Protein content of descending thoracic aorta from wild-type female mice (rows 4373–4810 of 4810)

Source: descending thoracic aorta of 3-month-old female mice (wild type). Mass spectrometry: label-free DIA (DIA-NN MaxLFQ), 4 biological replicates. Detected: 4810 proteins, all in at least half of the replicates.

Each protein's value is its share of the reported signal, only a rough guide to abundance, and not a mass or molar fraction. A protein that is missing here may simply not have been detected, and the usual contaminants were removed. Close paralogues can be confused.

| gene name | description | abundance (ppm) |
| --- | --- | --- |
| Tigar | Fructose-2,6-bisphosphatase TIGAR | 7.2 |
| Nf1 | Neurofibromin | 7.2 |
| Gfod2 | Glucose-fructose oxidoreductase domain-containing protein 2 | 7.2 |
| Mrps26 | Small ribosomal subunit protein mS26 | 7.2 |
| Rrp1 | Ribosomal RNA processing protein 1 homolog A | 7.2 |
| Nufip2 | FMR1-interacting protein NUFIP2 | 7.2 |
| Prcc | Papillary renal cell carcinoma (Translocation-associated) | 7.2 |
| Chtop | Chromatin target of PRMT1 protein | 7.1 |
| BC017643 | Isoform of Q3TYS2, Protein BC017643 | 7.1 |
| Yipf3 | Protein YIPF3 | 7.1 |
| Cog7 | Conserved oligomeric Golgi complex subunit 7 | 7.1 |
| Maged1 | Melanoma-associated antigen D1 | 7.1 |
| Npr2 | Atrial natriuretic peptide receptor 2 | 7.1 |
| Wwp2 | NEDD4-like E3 ubiquitin-protein ligase WWP2 | 7.1 |
| Dmap1 | DNA methyltransferase 1-associated protein 1 | 7.1 |
| Dhx32 | Putative pre-mRNA-splicing factor ATP-dependent RNA helicase DHX32 | 7.1 |
| Cdh6 | Cadherin-6 | 7.1 |
| Tprkb | EKC/KEOPS complex subunit Tprkb | 7.1 |
| Ptpn6 | Tyrosine-protein phosphatase non-receptor type 6 | 7.1 |
| Evc | EvC complex member EVC | 7 |
| Kdm1a | Lysine-specific histone demethylase 1A | 7 |
| Crbn | Protein cereblon | 7 |
| Pdzd11 | PDZ domain-containing protein 11 | 7 |
| Hspa14 | Heat shock 70 kDa protein 14 | 7 |
| Arl2 | ADP-ribosylation factor-like protein 2 | 7 |
| Mrps6 | Small ribosomal subunit protein bS6m | 6.9 |
| Mrps16 | Small ribosomal subunit protein bS16m | 6.9 |
| Stxbp2 | Syntaxin-binding protein 2 | 6.9 |
| Nubp1 | Cytosolic Fe-S cluster assembly factor NUBP1 | 6.9 |
| Nfkb2 | Nuclear factor NF-kappa-B p100 subunit | 6.9 |
| Gale | UDP-glucose 4-epimerase | 6.9 |
| Xpo5 | Exportin-5 | 6.9 |
| Fbxl20 | F-box/LRR-repeat protein 20 | 6.9 |
| 2310061I04Rik | Protein 2310061I04Rik | 6.9 |
| Bnip3 | BCL2/adenovirus E1B 19 kDa protein-interacting protein 3 | 6.8 |
| Slco2a1 | Solute carrier organic anion transporter family member 2A1 | 6.8 |
| Pus7 | Pseudouridylate synthase 7 homolog | 6.8 |
| Gnb5 | Guanine nucleotide-binding protein subunit beta-5 | 6.8 |
| Pacs2 | Phosphofurin acidic cluster sorting protein 2 | 6.8 |
| Wdr20 | WD repeat-containing protein 20 | 6.8 |
| Arhgef25 | Rho guanine nucleotide exchange factor 25 | 6.8 |
| Shank3 | SH3 and multiple ankyrin repeat domains protein 3 | 6.8 |
| Sbno1 | Protein strawberry notch homolog 1 | 6.8 |
| Nosip | Nitric oxide synthase-interacting protein | 6.7 |
| Anapc4 | Anaphase-promoting complex subunit 4 | 6.7 |
| Elp4 | Elongator complex protein 4 | 6.7 |
| Gm14151 | Protein Gm14147 | 6.7 |
| Ttc28 | Tetratricopeptide repeat protein 28 | 6.7 |
| Kdelr2 | ER lumen protein-retaining receptor 2 | 6.7 |
| Adam15 | Disintegrin and metalloproteinase domain-containing protein 15 | 6.7 |
| Pld4 | 5'-3' exonuclease PLD4 | 6.7 |
| Mpp7 | MAGUK p55 subfamily member 7 | 6.7 |
| Scaf11 | Protein Scaf11 | 6.7 |
| Snx15 | Sorting nexin-15 | 6.6 |
| Rad50 | DNA repair protein RAD50 | 6.6 |
| B3gat3 | Galactosylgalactosylxylosylprotein 3-beta-glucuronosyltransferase 3 | 6.6 |
| Higd1a | HIG1 domain family member 1A, mitochondrial | 6.6 |
| Ctso | Cathepsin O | 6.6 |
| Eed | Polycomb protein EED | 6.6 |
| As3mt | Arsenite methyltransferase | 6.6 |
| Ppp1r1b | Protein phosphatase 1 regulatory subunit 1B | 6.6 |
| Rbm22 | Pre-mRNA-splicing factor RBM22 | 6.5 |
| Tars3 | Threonine--tRNA ligase 2, cytoplasmic | 6.5 |
| Arhgap18 | Rho GTPase-activating protein 18 | 6.5 |
| Mical3 | [F-actin]-monooxygenase MICAL3 | 6.5 |
| Cep170b | Centrosomal protein of 170 kDa protein B | 6.5 |
| Fnbp1l | Formin-binding protein 1-like | 6.5 |
| Hdac6 | Protein deacetylase HDAC6 | 6.5 |
| Dhx36 | ATP-dependent DNA/RNA helicase DHX36 | 6.5 |
| Cdk12 | Cyclin-dependent kinase 12 | 6.4 |
| Txnrd3 | Thioredoxin reductase 3 | 6.4 |
| Nvl | Nuclear valosin-containing protein-like | 6.4 |
| Mtmr2 | Phosphatidylinositol-3,5-bisphosphate 3-phosphatase MTMR2 | 6.4 |
| Iqgap2 | Ras GTPase-activating-like protein IQGAP2 | 6.4 |
| Sfr1 | Swi5-dependent recombination DNA repair protein 1 homolog | 6.4 |
| Pum1 | Pumilio homolog 1 | 6.4 |
| Pigk | GPI-anchor transamidase | 6.3 |
| Umps | Uridine 5'-monophosphate synthase | 6.3 |
| Relch | RAB11-binding protein RELCH | 6.3 |
| Lrrc25 | Leucine-rich repeat-containing protein 25 | 6.3 |
| Bsdc1 | BSD domain-containing protein 1 | 6.3 |
| Frg1 | Protein FRG1 | 6.3 |
| Mgmt | Methylated-DNA--protein-cysteine methyltransferase | 6.3 |
| Txndc9 | Thioredoxin domain-containing protein 9 | 6.3 |
| Heph | Hephaestin | 6.3 |
| Cwc27 | Spliceosome-associated protein CWC27 homolog | 6.3 |
| B4gat1 | Beta-1,4-glucuronyltransferase 1 | 6.3 |
| Pm20d2 | Xaa-Arg dipeptidase | 6.3 |
| Rbm26 | RNA-binding protein 26 | 6.3 |
| Pip5k1c | Phosphatidylinositol 4-phosphate 5-kinase type-1 gamma | 6.3 |
| Klhdc7a | Kelch domain-containing protein 7A | 6.2 |
| Ccm2 | Cerebral cavernous malformations protein 2 homolog | 6.2 |
| Habp4 | Intracellular hyaluronan-binding protein 4 | 6.2 |
| Prcp | Lysosomal Pro-X carboxypeptidase | 6.2 |
| Xrcc6 | X-ray repair cross-complementing protein 6 | 6.2 |
| Wwp1 | NEDD4-like E3 ubiquitin-protein ligase WWP1 | 6.2 |
| P33monox | Putative monooxygenase p33MONOX | 6.2 |
| Tyw5 | tRNA wybutosine-synthesizing protein 5 | 6.2 |
| Pgap1 | GPI inositol-deacylase | 6.2 |
| Abhd4 | (Lyso)-N-acylphosphatidylethanolamine lipase | 6.1 |
| Eif4e2 | Eukaryotic translation initiation factor 4E type 2 | 6.1 |
| Exosc8 | Exosome complex component RRP43 | 6.1 |
| Nmnat3 | Nicotinamide/nicotinic acid mononucleotide adenylyltransferase 3 | 6.1 |
| Znf22 | Zinc finger protein 22 | 6.1 |
| Papola | Poly(A) polymerase alpha | 6.1 |
| Naa30 | N-alpha-acetyltransferase 30 | 6.1 |
| Igkv4-55 | Isoform of P04945, Protein Igkv4-55 | 6 |
| Terf2ip | Telomeric repeat-binding factor 2-interacting protein 1 | 6 |
| Cdh3 | Cadherin-3 | 6 |
| Mblac1 | Metallo-beta-lactamase domain-containing protein 1 | 6 |
| Wiz | Protein Wiz | 6 |
| Acbd6 | Acyl-CoA-binding domain-containing protein 6 | 5.9 |
| Sec11c | Signal peptidase complex catalytic subunit SEC11C | 5.9 |
| Hspbp1 | Hsp70-binding protein 1 | 5.9 |
| Sdhaf2 | Succinate dehydrogenase assembly factor 2, mitochondrial | 5.9 |
| Igf1r | Insulin-like growth factor 1 receptor | 5.9 |
| Lipt1 | Lipoyl amidotransferase LIPT1, mitochondrial | 5.9 |
| Fads1 | Acyl-CoA (8-3)-desaturase | 5.9 |
| Shroom3 | Protein Shroom3 | 5.9 |
| Ralgapa1 | Ral GTPase-activating protein subunit alpha-1 | 5.9 |
| Pitpnm1 | Membrane-associated phosphatidylinositol transfer protein 1 | 5.8 |
| Usp24 | Ubiquitin carboxyl-terminal hydrolase 24 | 5.8 |
| Ubr7 | Putative E3 ubiquitin-protein ligase UBR7 | 5.8 |
| Dym | Dymeclin | 5.8 |
| Pi4kb | Phosphatidylinositol 4-kinase beta | 5.8 |
| Nr2c2 | Nuclear receptor subfamily 2 group C member 2 | 5.8 |
| Ublcp1 | Ubiquitin-like domain-containing CTD phosphatase 1 | 5.8 |
| Gas7 | Growth arrest-specific protein 7 | 5.8 |
| Hykk | Hydroxylysine kinase | 5.8 |
| Nnmt | Nicotinamide N-methyltransferase | 5.8 |
| Abi2 | Abl interactor 2 | 5.8 |
| Mtmr1 | Phosphatidylinositol-3-phosphate phosphatase MTMR1 | 5.8 |
| Slc39a14 | Metal cation symporter ZIP14 | 5.8 |
| Atrx | Transcriptional regulator ATRX | 5.7 |
| Mios | GATOR2 complex protein MIOS | 5.7 |
| Lrrc75a | Leucine-rich repeat-containing protein 75A | 5.7 |
| Apoc2 | Apolipoprotein C-II | 5.7 |
| Slc33a1 | Acetyl-coenzyme A transporter 1 | 5.7 |
| Gpatch8 | G patch domain-containing protein 8 | 5.7 |
| Znf598 | E3 ubiquitin-protein ligase ZNF598 | 5.7 |
| Mettl3 | N(6)-adenosine-methyltransferase catalytic subunit METTL3 | 5.7 |
| Carmil1 | F-actin-uncapping protein LRRC16A | 5.7 |
| Arl2bp | ADP-ribosylation factor-like protein 2-binding protein | 5.7 |
| Stambp | STAM-binding protein | 5.6 |
| Mrpl19 | Large ribosomal subunit protein bL19m | 5.6 |
| Sfswap | Splicing factor, suppressor of white-apricot homolog | 5.6 |
| Safb2 | Scaffold attachment factor B2 | 5.6 |
| Mocs1 | Molybdenum cofactor biosynthesis protein 1 | 5.6 |
| Slc30a7 | Zinc transporter 7 | 5.6 |
| Gosr2 | Golgi SNAP receptor complex member 2 | 5.6 |
| Mmp17 | Matrix metalloproteinase-17 | 5.6 |
| Becn1 | Beclin-1 | 5.5 |
| Mtus2 | Microtubule-associated tumor suppressor candidate 2 homolog | 5.5 |
| C1rb/C1ra | Complement C1r-B subcomponent | 5.5 |
| Akap10 | A-kinase anchor protein 10, mitochondrial | 5.5 |
| Phlda3 | Pleckstrin homology-like domain family A member 3 | 5.5 |
| Ubl7 | Ubiquitin-like protein 7 | 5.5 |
| Dhfr | Dihydrofolate reductase | 5.5 |
| Pgs1 | CDP-diacylglycerol--glycerol-3-phosphate 3-phosphatidyltransferase, mitochondrial | 5.4 |
| Ptprs | Receptor-type tyrosine-protein phosphatase S | 5.4 |
| Nav1 | Neuron navigator 1 | 5.4 |
| Fdx2 | Ferredoxin-2, mitochondrial | 5.4 |
| Slc25a40 | Mitochondrial glutathione transporter SLC25A40 | 5.3 |
| Stx16 | Syntaxin-16 | 5.3 |
| Rabepk | Rab9 effector protein with kelch motifs | 5.3 |
| Plcg2 | 1-phosphatidylinositol 4,5-bisphosphate phosphodiesterase gamma-2 | 5.3 |
| Nubpl | Iron-sulfur cluster transfer protein NUBPL | 5.3 |
| Arb2a | Cotranscriptional regulator ARB2A | 5.3 |
| Gabra3 | Gamma-aminobutyric acid receptor subunit alpha-3 | 5.3 |
| Crebbp | Histone lysine acetyltransferase CREBBP | 5.3 |
| Prrc2a | Protein PRRC2A | 5.2 |
| Mier1 | Mesoderm induction early response protein 1 | 5.2 |
| Mrpl45 | Large ribosomal subunit protein mL45 | 5.2 |
| Micall1 | MICAL-like protein 1 | 5.2 |
| Lias | Lipoyl synthase, mitochondrial | 5.2 |
| Dvl1 | Segment polarity protein dishevelled homolog DVL-1 | 5.2 |
| Tcf25 | Ribosome quality control complex subunit TCF25 | 5.2 |
| Sh2b1 | SH2B adapter protein 1 | 5.2 |
| Mib1 | E3 ubiquitin-protein ligase MIB1 | 5.2 |
| Usp12 | Ubiquitin carboxyl-terminal hydrolase 12 | 5.2 |
| Trim65 | E3 ubiquitin-protein ligase TRIM65 | 5.2 |
| Pde4dip | Myomegalin | 5.2 |
| Gnl3 | Guanine nucleotide-binding protein-like 3 | 5.2 |
| Tha1 | L-threonine aldolase | 5.2 |
| Elp3 | Elongator complex protein 3 | 5.1 |
| Ubr2 | E3 ubiquitin-protein ligase UBR2 | 5.1 |
| Btnl10 | Butyrophilin-like protein 10 | 5.1 |
| Wdr77 | Methylosome protein WDR77 | 5.1 |
| Ifi205a | Interferon-activable protein 205-A | 5.1 |
| Evc2 | Limbin | 5.1 |
| Nagpa | N-acetylglucosamine-1-phosphodiester alpha-N-acetylglucosaminidase | 5.1 |
| Mapda | N6-Methyl-AMP deaminase | 5.1 |
| Chchd1 | Small ribosomal subunit protein mS37 | 5.1 |
| Kif3b | Kinesin-like protein KIF3B | 5.1 |
| Nemf | Ribosome quality control complex subunit NEMF | 5.1 |
| Dennd2b | DENN domain-containing protein 2B | 5.1 |
| Cpd | Carboxypeptidase D | 5.1 |
| Myct1 | Myc target protein 1 | 5.1 |
| Rars2 | Probable arginine--tRNA ligase, mitochondrial | 5 |
| Armt1 | Damage-control phosphatase ARMT1 | 5 |
| Dock8 | Dedicator of cytokinesis protein 8 | 5 |
| Mms19 | MMS19 nucleotide excision repair protein homolog | 5 |
| Wtap | Pre-mRNA-splicing regulator WTAP | 5 |
| Larp4b | La-related protein 4B | 5 |
| Carnmt1 | Carnosine N-methyltransferase | 5 |
| Abl1 | Tyrosine-protein kinase ABL1 | 5 |
| Slc4a7 | Sodium bicarbonate cotransporter 3 | 5 |
| Xiap | E3 ubiquitin-protein ligase XIAP | 5 |
| Pias1 | E3 SUMO-protein ligase PIAS1 | 4.9 |
| Kbtbd11 | Kelch repeat and BTB domain-containing protein 11 | 4.9 |
| Rnaseh2c | Ribonuclease H2 subunit C | 4.9 |
| Bin2 | Bridging integrator 2 | 4.9 |
| Retreg2 | Reticulophagy regulator 2 | 4.9 |
| Tbc1d22a | TBC1 domain family member 22A | 4.9 |
| C2 | Complement C2 | 4.9 |
| Dcaf11 | DDB1- and CUL4-associated factor 11 | 4.9 |
| Anapc5 | Anaphase-promoting complex subunit 5 | 4.9 |
| Rrm2b | Ribonucleoside-diphosphate reductase subunit M2 B | 4.8 |
| Ncbp3 | Nuclear cap-binding protein subunit 3 | 4.8 |
| Usp54 | Ubiquitin carboxyl-terminal hydrolase 54 | 4.8 |
| Gm561 | Gene model 561, (NCBI) | 4.8 |
| Fgf2 | Fibroblast growth factor 2 | 4.8 |
| Plcd3 | 1-phosphatidylinositol 4,5-bisphosphate phosphodiesterase delta-3 | 4.8 |
| Timm17b | Mitochondrial import inner membrane translocase subunit Tim17-B | 4.8 |
| Vps37b | Vacuolar protein sorting-associated protein 37B | 4.7 |
| Gap43 | Neuromodulin | 4.7 |
| Cog6 | Conserved oligomeric Golgi complex subunit 6 | 4.7 |
| Xpr1 | Solute carrier family 53 member 1 | 4.7 |
| Ppil2 | RING-type E3 ubiquitin-protein ligase PPIL2 | 4.6 |
| Pes1 | Pescadillo homolog | 4.6 |
| Frzb | Secreted frizzled-related protein 3 | 4.6 |
| Spats2 | Spermatogenesis-associated serine-rich protein 2 | 4.6 |
| Spg21 | Maspardin | 4.6 |
| Yif1a | Protein YIF1A | 4.6 |
| Rnf123 | E3 ubiquitin-protein ligase RNF123 | 4.6 |
| Ranbp9 | Ran-binding protein 9 | 4.6 |
| Dido1 | Death-inducer obliterator 1 | 4.5 |
| Ugt1a6 | UDP-glucuronosyltransferase 1A6 | 4.5 |
| Vars2 | Valine--tRNA ligase, mitochondrial | 4.5 |
| Tnk2 | Activated CDC42 kinase 1 | 4.5 |
| Grip2 | Isoform of G3XA20, Protein Grip2 | 4.5 |
| Tor1a | Torsin-1A | 4.5 |
| Map3k5 | Mitogen-activated protein kinase kinase kinase 5 | 4.5 |
| Rps6kb1 | Ribosomal protein S6 kinase beta-1 | 4.5 |
| Kifap3 | Kinesin-associated protein 3 | 4.4 |
| Fam241a | Uncharacterized protein FAM241A | 4.4 |
| Golph3l | Golgi phosphoprotein 3-like | 4.4 |
| Ankrd49 | Ankyrin repeat domain-containing protein 49 | 4.4 |
| Zzef1 | Zinc finger ZZ-type and EF-hand domain-containing protein 1 | 4.4 |
| Phax | Phosphorylated adapter RNA export protein | 4.4 |
| Extl3 | Exostosin-like 3 | 4.4 |
| Rnd3 | Rho-related GTP-binding protein RhoE | 4.4 |
| Afg2a | ATPase family gene 2 protein homolog A | 4.3 |
| Cic | Protein capicua homolog | 4.3 |
| Pald1 | Paladin | 4.3 |
| Tead1 | Transcriptional enhancer factor TEF-1 | 4.3 |
| Mrps30 | Large ribosomal subunit protein mL65 | 4.3 |
| Irs1 | Insulin receptor substrate 1 | 4.2 |
| Rxra | Retinoic acid receptor RXR-alpha | 4.2 |
| Paxbp1 | PAX3- and PAX7-binding protein 1 | 4.2 |
| Slc25a17 | Peroxisomal membrane protein PMP34 | 4.2 |
| Npc1 | NPC intracellular cholesterol transporter 1 | 4.2 |
| Itgb4 | Integrin beta-4 | 4.2 |
| Exosc1 | Exosome complex component CSL4 | 4.2 |
| Adgrl2 | Adhesion G protein-coupled receptor L2 | 4.2 |
| Bloc1s2 | Biogenesis of lysosome-related organelles complex 1 subunit 2 | 4.2 |
| Slc36a2 | Proton-coupled amino acid transporter 2 | 4.2 |
| Rbbp6 | E3 ubiquitin-protein ligase RBBP6 | 4.1 |
| Mvb12a | Multivesicular body subunit 12A | 4.1 |
| Tubgcp2 | Gamma-tubulin complex component 2 | 4.1 |
| Farp2 | FERM, ARHGEF and pleckstrin domain-containing protein 2 | 4.1 |
| Mycbp2 | E3 ubiquitin-protein ligase MYCBP2 | 4 |
| Bicc1 | Protein bicaudal C homolog 1 | 4 |
| Rab2b | Ras-related protein Rab-2B | 4 |
| Gbp10 | Protein Gbp6 | 3.9 |
| Pcm1 | Pericentriolar material 1 protein | 3.9 |
| Mtmr12 | Myotubularin-related protein 12 | 3.9 |
| Golt1b | Vesicle transport protein GOT1B | 3.9 |
| Mrpl54 | Large ribosomal subunit protein mL54 | 3.9 |
| Gnpat | Dihydroxyacetone phosphate acyltransferase | 3.9 |
| Limd2 | LIM domain-containing protein 2 | 3.9 |
| Ptprg | Receptor-type tyrosine-protein phosphatase gamma | 3.9 |
| Gpr39 | G-protein coupled receptor 39 | 3.9 |
| Efnb1 | Ephrin-B1 | 3.9 |
| Radil | Ras-associating and dilute domain-containing protein | 3.9 |
| Herpud1 | Homocysteine-responsive endoplasmic reticulum-resident ubiquitin-like domain member 1 protein | 3.8 |
| Tdrd3 | Tudor domain-containing protein 3 | 3.8 |
| Cyp4f3/Cyp4f14 | Cytochrome P450 4F3 | 3.8 |
| Dvl3 | Segment polarity protein dishevelled homolog DVL-3 | 3.8 |
| Irf2bp1 | Interferon regulatory factor 2-binding protein 1 | 3.8 |
| Apobec2 | C->U-editing enzyme APOBEC-2 | 3.7 |
| Ifit3 | Interferon-induced protein with tetratricopeptide repeats 3 | 3.7 |
| Nelfe | Negative elongation factor E | 3.7 |
| Pank2 | Pantothenate kinase 2, mitochondrial | 3.7 |
| Dgkz | Diacylglycerol kinase zeta | 3.7 |
| Evl | Ena/VASP-like protein | 3.7 |
| Brap | BRCA1-associated protein | 3.7 |
| Ctc1 | CST complex subunit CTC1 | 3.7 |
| Inpp5b | Type II inositol 1,4,5-trisphosphate 5-phosphatase | 3.7 |
| Fosb | Protein FosB | 3.7 |
| Ckmt2 | Creatine kinase S-type, mitochondrial | 3.6 |
| Ncf2 | Neutrophil cytosol factor 2 | 3.6 |
| Krt8 | Keratin, type II cytoskeletal 8 | 3.6 |
| Mocs3 | Adenylyltransferase and sulfurtransferase MOCS3 | 3.6 |
| Irgm2 | Immunity-related GTPase family M protein 2 | 3.6 |
| Tcf4 | Transcription factor 4 | 3.6 |
| Angel2 | Protein angel homolog 2 | 3.5 |
| Rmnd1 | Required for meiotic nuclear division protein 1 homolog | 3.5 |
| Inpp5d | Phosphatidylinositol 3,4,5-trisphosphate 5-phosphatase 1 | 3.5 |
| Mbd2 | Methyl-CpG-binding domain protein 2 | 3.5 |
| Lpar1 | Lysophosphatidic acid receptor 1 | 3.5 |
| Dnajc2 | DnaJ homolog subfamily C member 2 | 3.5 |
| Lcat | Phosphatidylcholine-sterol acyltransferase | 3.5 |
| Fam118a | Protein FAM118A | 3.5 |
| Gatad2a | Transcriptional repressor p66 alpha | 3.4 |
| Timm10b | Mitochondrial import inner membrane translocase subunit Tim10 B | 3.4 |
| Tox/Tox3/Tox4 | Thymocyte selection-associated high mobility group box protein TOX | 3.4 |
| Tbc1d20 | TBC1 domain family member 20 | 3.4 |
| Rfx1 | MHC class II regulatory factor RFX1 | 3.4 |
| Rnf31 | E3 ubiquitin-protein ligase RNF31 | 3.4 |
| Atpaf2 | ATP synthase mitochondrial F1 complex assembly factor 2 | 3.4 |
| Gys2 | Glycogen [starch] synthase, liver | 3.4 |
| Tia1 | Cytotoxic granule associated RNA binding protein TIA1 | 3.3 |
| Wac | WW domain-containing adapter protein with coiled-coil | 3.3 |
| Tmf1 | TATA element modulatory factor | 3.3 |
| Ppp2r5b | Serine/threonine-protein phosphatase 2A 56 kDa regulatory subunit beta isoform | 3.3 |
| Dkk3 | Dickkopf-related protein 3 | 3.3 |
| Dchs1 | Protocadherin-16 | 3.3 |
| Atp6ap1 | V-type proton ATPase subunit S1 | 3.3 |
| Pelo | Protein pelota homolog | 3.2 |
| Tsc2 | Tuberin | 3.2 |
| Q9CPS8 | Small membrane A-kinase anchor protein | 3.2 |
| Xxylt1 | Xyloside xylosyltransferase 1 | 3.2 |
| Arhgap45 | Rho GTPase-activating protein 45 | 3.2 |
| Lrrc20 | Leucine-rich repeat-containing protein 20 | 3.2 |
| Ercc1 | DNA excision repair protein ERCC-1 | 3.2 |
| Lpcat2 | Lysophosphatidylcholine acyltransferase 2 | 3.2 |
| Sash1 | SAM and SH3 domain-containing protein 1 | 3.2 |
| Gabpb2 | GA-binding protein subunit beta-2 | 3.1 |
| Pklr | Pyruvate kinase PKLR | 3.1 |
| Kank3 | KN motif and ankyrin repeat domain-containing protein 3 | 3.1 |
| Atp1b2 | Sodium/potassium-transporting ATPase subunit beta-2 | 3.1 |
| Abhd15 | Protein ABHD15 | 3.1 |
| Antxr1 | Anthrax toxin receptor 1 | 3.1 |
| Ercc4 | DNA repair endonuclease XPF | 3 |
| Treml1 | Trem-like transcript 1 protein | 3 |
| Mrpl10 | Large ribosomal subunit protein uL10m | 3 |
| Fuca1 | Tissue alpha-L-fucosidase | 3 |
| Cyria | CYFIP-related Rac1 interactor A | 3 |
| Leo1 | RNA polymerase-associated protein LEO1 | 3 |
| Heatr5a | HEAT repeat-containing protein 5A | 3 |
| Alkbh7 | Alpha-ketoglutarate-dependent dioxygenase alkB homolog 7, mitochondrial | 2.9 |
| Mta3 | Metastasis-associated protein MTA3 | 2.9 |
| Atn1 | Atrophin-1 | 2.8 |
| Srek1 | Splicing regulatory glutamine/lysine-rich protein 1 | 2.8 |
| Atat1 | Alpha-tubulin N-acetyltransferase 1 | 2.8 |
| Atxn3 | Ataxin-3 | 2.8 |
| Tmem106b | Transmembrane protein 106B | 2.7 |
| Chil3 | Chitinase-like protein 3 | 2.7 |
| Gdf10 | Growth/differentiation factor 10 | 2.7 |
| Pcnt | Pericentrin | 2.7 |
| Ncoa3 | Nuclear receptor coactivator 3 | 2.7 |
| Nacad | NAC-alpha domain-containing protein 1 | 2.7 |
| Fchsd2 | F-BAR and double SH3 domains protein 2 | 2.6 |
| Setd1a | Histone-lysine N-methyltransferase SETD1A | 2.6 |
| Ctcf | Transcriptional repressor CTCF | 2.6 |
| Mertk | Tyrosine-protein kinase Mer | 2.6 |
| IntS13 | Integrator complex subunit 13 | 2.6 |
| Smg8 | Nonsense-mediated mRNA decay factor SMG8 | 2.5 |
| Sufu | Suppressor of fused homolog | 2.5 |
| Sphk2 | Sphingosine kinase 2 | 2.5 |
| Znf260 | Zinc finger protein 260 | 2.5 |
| Lpgat1 | Acyl-CoA:lysophosphatidylglycerol acyltransferase 1 | 2.5 |
| Proc | Vitamin K-dependent protein C | 2.5 |
| Sh3pxd2a | SH3 and PX domain-containing protein 2A | 2.4 |
| Fbxo7 | F-box only protein 7 | 2.4 |
| Arhgef40 | Rho guanine nucleotide exchange factor 40 | 2.4 |
| Gpatch11 | G patch domain-containing protein 11 | 2.4 |
| Casp7 | Caspase-7 | 2.4 |
| Sp110 | Sp110 nuclear body protein | 2.4 |
| Abca13 | ATP-binding cassette sub-family A member 13 | 2.4 |
| Ehbp1 | EH domain-binding protein 1 | 2.3 |
| Mtmr10 | Myotubularin-related protein 10 | 2.3 |
| Mcm6 | DNA replication licensing factor MCM6 | 2.3 |
| Nbea | Neurobeachin | 2.3 |
| Rhoj | Rho-related GTP-binding protein RhoJ | 2.3 |
| Ttc33 | Tetratricopeptide repeat protein 33 | 2.2 |
| Ptprb | Receptor-type tyrosine-protein phosphatase beta | 2.2 |
| Mrpl27 | Large ribosomal subunit protein bL27m | 2.2 |
| Siae | Sialate O-acetylesterase | 2.2 |
| Cfap20 | Cilia- and flagella-associated protein 20 | 2.1 |
| Sh3bp5l | SH3 domain-binding protein 5-like | 2.1 |
| Lpcat1 | Lysophosphatidylcholine acyltransferase 1 | 2.1 |
| Dennd1a | DENN domain-containing protein 1A | 2.1 |
| Gbp5 | Guanylate-binding protein 5 | 2 |
| Csnk1g2 | Casein kinase I isoform gamma-2 | 2 |
| Tnrc6b | Trinucleotide repeat-containing gene 6B protein | 2 |
| Rnaseh2b | Ribonuclease H2 subunit B | 2 |
| Ddah1 | N(G),N(G)-dimethylarginine dimethylaminohydrolase 1 | 2 |
| Ipo13 | Importin-13 | 1.9 |
| Mon1b | Vacuolar fusion protein MON1 homolog B | 1.8 |
| Vmac | Vimentin-type intermediate filament-associated coiled-coil protein | 1.8 |
| Rsf1 | Isoform of E9Q4Y2, Protein Rsf1 | 1.8 |
| Fez2 | Fasciculation and elongation protein zeta-2 | 1.8 |
| Arhgap5 | Rho GTPase-activating protein 5 | 1.8 |
| Man2a2 | Alpha-mannosidase 2x | 1.8 |
| Rlig1 | RNA ligase 1 | 1.7 |
| Ppef1 | Serine/threonine-protein phosphatase with EF-hands 1 | 1.7 |
| Slc7a6os | Probable RNA polymerase II nuclear localization protein SLC7A6OS | 1.7 |
| Pnpla6 | Patatin-like phospholipase domain-containing protein 6 | 1.7 |
| Arhgap31 | Rho GTPase-activating protein 31 | 1.7 |
| Dennd4a | Protein Dennd4a | 1.5 |
| Wdr54 | WD repeat-containing protein 54 | 1.5 |
| Irak1 | Interleukin-1 receptor-associated kinase 1 | 1.5 |
| Ipo8 | Importin-8 | 1.4 |
| Bcl2l1 | Bcl-2-like protein 1 | 1.4 |
| Ints4 | Integrator complex subunit 4 | 1.4 |
| Rasgrp2 | RAS guanyl-releasing protein 2 | 1.4 |
| Phip | PH-interacting protein | 1.4 |
| Grb14 | Growth factor receptor-bound protein 14 | 1.4 |
| Crmp1 | Dihydropyrimidinase-related protein 1 | 1.3 |
| Arhgap6 | Rho GTPase-activating protein 6 | 1.3 |
| Mcm3 | DNA replication licensing factor MCM3 | 1.3 |
| Plcl1 | Inactive phospholipase C-like protein 1 | 1.3 |
| RO60 | RNA-binding protein Ro60 | 1.2 |
| Smg1 | Serine/threonine-protein kinase SMG1 | 1.2 |
| Slc39a10 | Zinc transporter ZIP10 | 1.1 |
| Eif4enif1 | Eukaryotic translation initiation factor 4E transporter | 1.1 |
| Akt3 | RAC-gamma serine/threonine-protein kinase | 0.97 |
| Aftph | Aftiphilin | 0.9 |
| Parl | Presenilin-associated rhomboid-like protein, mitochondrial | 0.89 |
| Mvk | Mevalonate kinase | 0.88 |
| Rbm28 | RNA-binding protein 28 | 0.82 |
| Trrap | Isoform of Q80YV3, Transformation/transcription domain-associated protein | 0.8 |
| Frmd6 | FERM domain-containing protein 6 | 0.71 |
| Spats2l | SPATS2-like protein | 0.68 |
| Mgrn1 | E3 ubiquitin-protein ligase MGRN1 | 0.64 |
| Epha4 | Ephrin type-A receptor 4 | 0.52 |